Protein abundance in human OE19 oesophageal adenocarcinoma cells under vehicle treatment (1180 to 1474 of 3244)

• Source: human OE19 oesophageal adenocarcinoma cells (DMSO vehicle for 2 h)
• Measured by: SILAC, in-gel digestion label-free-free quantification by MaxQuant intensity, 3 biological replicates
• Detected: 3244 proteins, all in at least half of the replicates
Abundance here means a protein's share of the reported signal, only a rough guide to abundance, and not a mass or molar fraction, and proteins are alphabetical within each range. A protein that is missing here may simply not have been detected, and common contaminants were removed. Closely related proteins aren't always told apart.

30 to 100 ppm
• ABCD3 ATP-binding cassette sub-family D member 3
• ABHD10 Palmitoyl-protein thioesterase ABHD10, mitochondrial
• ABHD11 sn-1-specific diacylglycerol lipase ABHD11
• ABHD14B Putative protein-lysine deacylase ABHD14B
• ACAD9 Complex I assembly factor ACAD9, mitochondrial
• ACOT9 Acyl-coenzyme A thioesterase 9, mitochondrial
• ACSF2 Medium-chain acyl-CoA ligase ACSF2, mitochondrial
• ACSL5 Long-chain-fatty-acid--CoA ligase 5
• ACY1 Aminoacylase-1
• ADA Adenosine deaminase
• ADAR Double-stranded RNA-specific adenosine deaminase
• ADRM1 Proteasomal ubiquitin receptor ADRM1
• AGPS Alkyldihydroxyacetonephosphate synthase, peroxisomal
• AHCYL1/AHCYL2 S-adenosylhomocysteine hydrolase-like protein 1
• AIMP2 Aminoacyl tRNA synthase complex-interacting multifunctional protein 2
• ALYREF THO complex subunit 4
• ANXA9 Annexin A9
• AP1G2 AP-1 complex subunit gamma-like 2
• AP1S1 AP-1 complex subunit sigma-1A
• AP3M1 AP-3 complex subunit mu-1
• ARHGEF16 Rho guanine nucleotide exchange factor 16
• ARL1 ADP-ribosylation factor-like protein 1
• ARL8B ADP-ribosylation factor-like protein 8B
• ARMC1 Armadillo repeat-containing protein 1
• ARMC10 Armadillo repeat-containing protein 10
• ATL3 Atlastin-3
• ATP5F1D ATP synthase F(1) complex subunit delta, mitochondrial
• ATP5MF ATP synthase F(0) complex subunit f, mitochondrial
• ATP6V1B2 V-type proton ATPase subunit B, brain isoform
• ATP6V1G1 V-type proton ATPase subunit G 1
• BAX Apoptosis regulator BAX
• BCAS1 Breast carcinoma-amplified sequence 1
• BOLA2 BolA-like protein 2
• BPNT1 3'(2'),5'-bisphosphate nucleotidase 1
• BRI3BP BRI3-binding protein
• BYSL Bystin
• CACNA1B Voltage-dependent N-type calcium channel subunit alpha-1B
• CANT1 Soluble calcium-activated nucleotidase 1
• CBS Cystathionine beta-synthase
• CCAR2 Cell cycle and apoptosis regulator protein 2
• CCDC124 Coiled-coil domain-containing protein 124
• CCDC6 Coiled-coil domain-containing protein 6
• CD47 Leukocyte surface antigen CD47
• CD9 CD9 antigen
• CDC5L Cell division cycle 5-like protein
• CDK5RAP3 CDK5 regulatory subunit-associated protein 3
• CDK6 Cyclin-dependent kinase 6
• CHDH Choline dehydrogenase, mitochondrial
• CIB1 Calcium and integrin-binding protein 1
• CISD2 CDGSH iron-sulfur domain-containing protein 2
• CLDN4/CLDN9/CLDN6 Claudin-4
• CLIC3 Chloride intracellular channel protein 3
• CLIC4 Chloride intracellular channel protein 4
• CLNS1A Methylosome subunit pICln
• CLPX ATP-dependent clpX-like chaperone, mitochondrial
• CNPY2 Protein canopy homolog 2
• CNPY3 Protein canopy homolog 3
• COLGALT1 Procollagen galactosyltransferase 1
• COPS5 COP9 signalosome complex subunit 5
• COPS6 COP9 signalosome complex subunit 6
• COQ5 2-methoxy-6-polyprenyl-1,4-benzoquinol methylase, mitochondrial
• CPOX Oxygen-dependent coproporphyrinogen-III oxidase, mitochondrial
• CPSF3 Cleavage and polyadenylation specificity factor subunit 3
• CSNK2B Casein kinase II subunit beta
• CTBP1 C-terminal-binding protein 1
• CTPS1 CTP synthase 1
• CTSC Dipeptidyl peptidase 1
• CUL4A Cullin-4A
• CUTA Protein CutA
• DAZAP1 DAZ-associated protein 1
• DBNL Drebrin-like protein
• DCUN1D1 DCN1-like protein 1
• DDB1 DNA damage-binding protein 1
• DDI2 Protein DDI1 homolog 2
• DDX23 Probable ATP-dependent RNA helicase DDX23
• DDX39A ATP-dependent RNA helicase DDX39A
• DENR Density-regulated protein
• DIABLO Diablo IAP-binding mitochondrial protein
• DNAJA1 DnaJ homolog subfamily A member 1
• DNAJA2 DnaJ homolog subfamily A member 2
• DNAJC8 DnaJ homolog subfamily C member 8
• DUS4L tRNA-dihydrouridine(20a/20b) synthase [NAD(P)+]-like
• DUSP23 Dual specificity protein phosphatase 23
• DUSP3 Dual specificity protein phosphatase 3
• EIF2B1 Translation initiation factor eIF2B subunit alpha
• EIF2B3 Translation initiation factor eIF2B subunit gamma
• EMC1 ER membrane protein complex subunit 1
• EMC2 ER membrane protein complex subunit 2
• EMC3 ER membrane protein complex subunit 3
• EML4 Echinoderm microtubule-associated protein-like 4
• ENOPH1 Enolase-phosphatase E1
• ERGIC1 Endoplasmic reticulum-Golgi intermediate compartment protein 1
• ERMP1 Endoplasmic reticulum metallopeptidase 1
• F10 Coagulation factor X
• FAF2 FAS-associated factor 2
• FAM136A Protein FAM136A
• FAU Ubiquitin-like FUBI-ribosomal protein eS30 fusion protein
• FDFT1 Squalene synthase
• FIS1 Mitochondrial fission 1 protein
• FKBP2 Peptidyl-prolyl cis-trans isomerase FKBP2
• FRK Tyrosine-protein kinase FRK
• FUCA1 Tissue alpha-L-fucosidase
• FXR2 RNA-binding protein FXR2
• GALK1 Galactokinase
• GCLM Glutamate--cysteine ligase regulatory subunit
• GMFB Glia maturation factor beta
• GNAI3 Guanine nucleotide-binding protein G(i) subunit alpha-3
• GOLM1 Golgi membrane protein 1
• GORASP2 Golgi reassembly-stacking protein 2
• GPS1 COP9 signalosome complex subunit 1
• GRB2 Growth factor receptor-bound protein 2
• GTF2I General transcription factor II-I
• GYS1 Glycogen [starch] synthase, muscle
• H1-0 Histone H1.0
• H1-10 Histone H1.10
• HAT1 Histone acetyltransferase type B catalytic subunit
• HDHD5 Haloacid dehalogenase-like hydrolase domain-containing 5
• HEXA Beta-hexosaminidase subunit alpha
• HGD Homogentisate 1,2-dioxygenase
• HIBCH 3-hydroxyisobutyryl-CoA hydrolase, mitochondrial
• HINT2 Adenosine 5'-monophosphoramidase HINT2
• HK2 Hexokinase-2
• HMGCL Hydroxymethylglutaryl-CoA lyase, mitochondrial
• HNRNPUL2 Heterogeneous nuclear ribonucleoprotein U-like protein 2
• HSD17B11 Estradiol 17-beta-dehydrogenase 11
• HSPBP1 Hsp70-binding protein 1
• IDE Insulin-degrading enzyme
• IDH3B Isocitrate dehydrogenase [NAD] subunit beta, mitochondrial
• IDH3G Isocitrate dehydrogenase [NAD] subunit gamma, mitochondrial
• IDI1 Isopentenyl-diphosphate Delta-isomerase 1
• IGBP1 Immunoglobulin-binding protein 1
• IMPA1 Inositol monophosphatase 1
• IMUP Immortalization up-regulated protein
• INPP4B Inositol polyphosphate 4-phosphatase type II
• IRGQ Immunity-related GTPase family Q protein
• IST1 IST1 homolog
• KPNA1 Importin subunit alpha-5
• LAMP2 Lysosome-associated membrane glycoprotein 2
• LAMTOR1 Ragulator complex protein LAMTOR1
• LANCL1 Glutathione S-transferase LANCL1
• LIMA1 LIM domain and actin-binding protein 1
• LIN7C Protein lin-7 homolog C
• LPP Lipoma-preferred partner
• LRATD2 Protein LRATD2
• M6PR Cation-dependent mannose-6-phosphate receptor
• MAGT1 Dolichyl-diphosphooligosaccharide--protein glycosyltransferase subunit MAGT1
• MANF Mesencephalic astrocyte-derived neurotrophic factor
• MAOA Amine oxidase [flavin-containing] A
• MAP2K3 Dual specificity mitogen-activated protein kinase kinase 3
• MAPK3 Mitogen-activated protein kinase 3
• MCU Calcium uniporter protein, mitochondrial
• MGST3 Glutathione S-transferase 3, mitochondrial
• MOGS Mannosyl-oligosaccharide glucosidase
• MRPL1 Large ribosomal subunit protein uL1m
• MRPL11 Large ribosomal subunit protein uL11m
• MRPL13 Large ribosomal subunit protein uL13m
• MRPL19 Large ribosomal subunit protein bL19m
• MRPL23 Large ribosomal subunit protein uL23m
• MRPL43 Large ribosomal subunit protein mL43
• MRPL44 Large ribosomal subunit protein mL44
• MRPS31 Small ribosomal subunit protein mS31
• MSH2 DNA mismatch repair protein Msh2
• MTPN Myotrophin
• MUC13 Mucin-13
• MYCBP2 E3 ubiquitin-protein ligase MYCBP2
• NAGK N-acetyl-D-glucosamine kinase
• NCLN BOS complex subunit NCLN
• NDRG3 Protein NDRG3
• NDUFA10 NADH dehydrogenase [ubiquinone] 1 alpha subcomplex subunit 10, mitochondrial
• NDUFA13 NADH dehydrogenase [ubiquinone] 1 alpha subcomplex subunit 13
• NDUFA8 NADH dehydrogenase [ubiquinone] 1 alpha subcomplex subunit 8
• NDUFB10 NADH dehydrogenase [ubiquinone] 1 beta subcomplex subunit 10
• NDUFV1 NADH dehydrogenase [ubiquinone] flavoprotein 1, mitochondrial
• NDUFV2 NADH dehydrogenase [ubiquinone] flavoprotein 2, mitochondrial
• NIPSNAP3A Protein NipSnap homolog 3A
• NOSIP Nitric oxide synthase-interacting protein
• NPC2 NPC intracellular cholesterol transporter 2
• NT5C2 Cytosolic purine 5'-nucleotidase
• NUCB1 Nucleobindin-1
• NUDCD1 NudC domain-containing protein 1
• NUP93 Nuclear pore complex protein Nup93
• OCIAD1 OCIA domain-containing protein 1
• P3H4 Endoplasmic reticulum protein SC65
• PAFAH1B1 Platelet-activating factor acetylhydrolase IB subunit beta
• PCNP PEST proteolytic signal-containing nuclear protein
• PDCD6 Programmed cell death protein 6
• PDHX Pyruvate dehydrogenase protein X component, mitochondrial
• PDLIM7 PDZ and LIM domain protein 7
• PFDN5 Prefoldin subunit 5
• PGAP3 GPI-specific phospholipase A2-like PGAP3
• PHPT1 14 kDa phosphohistidine phosphatase
• PIN1 Peptidyl-prolyl cis-trans isomerase NIMA-interacting 1
• PITPNA Phosphatidylinositol transfer protein alpha isoform
• PLA2G4A Cytosolic phospholipase A2
• PLOD3 Multifunctional procollagen lysine hydroxylase and glycosyltransferase LH3
• PLPBP Pyridoxal phosphate homeostasis protein
• PMM2 Phosphomannomutase 2
• PMPCB Mitochondrial-processing peptidase subunit beta
• POLR2E DNA-directed RNA polymerases I, II, and III subunit RPABC1
• PON2 Serum paraoxonase/arylesterase 2
• PPAT Amidophosphoribosyltransferase
• PPCS Phosphopantothenate--cysteine ligase
• PPID Peptidyl-prolyl cis-trans isomerase D
• PPP3R1 Calcineurin subunit B type 1
• PRPSAP1 Phosphoribosyl pyrophosphate synthase-associated protein 1
• PSMG1 Proteasome assembly chaperone 1
• PTBP3 Polypyrimidine tract-binding protein 3
• PTCD3 Small ribosomal subunit protein mS39
• PTGES3 Prostaglandin E synthase 3
• PTPN1 Tyrosine-protein phosphatase non-receptor type 1
• PUS1 Pseudouridylate synthase 1 homolog
• PYCR2 Pyrroline-5-carboxylate reductase 2
• RAB18 Ras-related protein Rab-18
• RAB5A Ras-related protein Rab-5A
• RALA Ras-related protein Ral-A
• RAP1GDS1 Rap1 GTPase-GDP dissociation stimulator 1
• RBBP4 Histone-binding protein RBBP4
• RBM14 RNA-binding protein 14
• RBM4/RBM4B RNA-binding protein 4
• RFC4 Replication factor C subunit 4
• RMDN1 Regulator of microtubule dynamics protein 1
• RNASET2 Ribonuclease T2
• RNMT mRNA cap guanine-N(7) methyltransferase
• RP2 Protein XRP2
• RPIA Ribose-5-phosphate isomerase
• RRAS Ras-related protein R-Ras
• S100A16 Protein S100-A16
• S100A9 Protein S100-A9
• SACM1L Phosphatidylinositol-3-phosphatase SAC1
• SCAMP2 Secretory carrier-associated membrane protein 2
• SCIN Scinderin
• SDF4 45 kDa calcium-binding protein
• SDHB Succinate dehydrogenase [ubiquinone] iron-sulfur subunit, mitochondrial
• SEC13 Protein SEC13 homolog
• SEC23B Protein transport protein Sec23B
• SEPTIN10 Septin-10
• SEPTIN8 Septin-8
• SF1 Splicing factor 1
• SF3A2 Splicing factor 3A subunit 2
• SF3B3 Splicing factor 3B subunit 3
• SH3BGRL2 SH3 domain-binding glutamic acid-rich-like protein 2
• SH3GLB1 Endophilin-B1
• SH3KBP1 SH3 domain-containing kinase-binding protein 1
• SLC25A12 Electrogenic aspartate/glutamate antiporter SLC25A12, mitochondrial
• SLC67A1 Solute carrier family 67 member A1
• SMS Spermine synthase
• SNX2 Sorting nexin-2
• SOD2 Superoxide dismutase [Mn], mitochondrial
• SPATA18 Mitochondria-eating protein
• SPTAN1 Spectrin alpha chain, non-erythrocytic 1
• SPTLC1 Serine palmitoyltransferase 1
• SRM Spermidine synthase
• SRSF11 Serine/arginine-rich splicing factor 11
• STAT3 Signal transducer and activator of transcription 3
• STAU1 Double-stranded RNA-binding protein Staufen homolog 1
• SYAP1 Synapse-associated protein 1
• TBCA Tubulin-specific chaperone A
• TBCC Tubulin-specific chaperone C
• TBL1XR1 F-box-like/WD repeat-containing protein TBL1XR1
• TBL2 Transducin beta-like protein 2
• TBRG4 FAST kinase domain-containing protein 4
• TGFBI Transforming growth factor-beta-induced protein ig-h3
• THOP1 Thimet oligopeptidase
• TIAM1 Rho guanine nucleotide exchange factor TIAM1
• TIPRL TIP41-like protein
• TJAP1 Tight junction-associated protein 1
• TM9SF4 Transmembrane 9 superfamily member 4
• TMED4 Transmembrane emp24 domain-containing protein 4
• TMX2 Thioredoxin-related transmembrane protein 2
• TNPO3 Transportin-3
• TOLLIP Toll-interacting protein
• TOMM34 Mitochondrial import receptor subunit TOM34
• TRAM1 Translocating chain-associated membrane protein 1
• TRAPPC3 Trafficking protein particle complex subunit 3
• TRNT1 CCA tRNA nucleotidyltransferase 1, mitochondrial
• TUBG1/TUBG2 Tubulin gamma-1 chain
• TXNDC12 Thioredoxin domain-containing protein 12
• TXNDC17 Thioredoxin domain-containing protein 17
• TXNL1 Thioredoxin-like protein 1
• UAP1L1 UDP-N-acetylhexosamine pyrophosphorylase-like protein 1
• UBA3 NEDD8-activating enzyme E1 catalytic subunit
• UBA5 Ubiquitin-like modifier-activating enzyme 5
• UBE2D3 Ubiquitin-conjugating enzyme E2 D3
• UBE2I SUMO-conjugating enzyme UBC9
• UBE2Z Ubiquitin-conjugating enzyme E2 Z
• UFC1 Ubiquitin-fold modifier-conjugating enzyme 1
• UFL1 E3 UFM1-protein ligase 1
• UFM1 Ubiquitin-fold modifier 1
• UQCRB Cytochrome b-c1 complex subunit 7
• VILL Villin-like protein
• VMP1 Vacuole membrane protein 1
• WDR82 WD repeat-containing protein 82
• XRN2 5'-3' exoribonuclease 2
• ZC3H15 Zinc finger CCCH domain-containing protein 15
• ZNF207 BUB3-interacting and GLEBS motif-containing protein ZNF207